# PA3697, Flavohemoglobin expression-modulating QEGLA motif protein in Pseudomonas aeruginosa

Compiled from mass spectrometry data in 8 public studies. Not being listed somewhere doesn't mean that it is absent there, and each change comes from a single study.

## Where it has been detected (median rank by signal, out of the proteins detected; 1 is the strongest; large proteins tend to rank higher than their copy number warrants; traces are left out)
• cultured cells (Pseudomonas aeruginosa with Pseudomonas phage WCHPA-P1)  rank 1100 of 3400 (1 study)
• cultured cells  rank 1500 of 3500 (6 studies, 1100 to 1900)
• cultured cells (Pseudomonas aeruginosa with Pseudomonas phage phiKZ)  rank 1800 of 3300 (1 study)

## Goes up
• Pseudomonas aeruginosa clinical isolate LESB58 grown in cation-adjusted Mueller-Hinton broth | hydrogen peroxide (2 h) vs untreated 2 h control | 1.9x (n=4)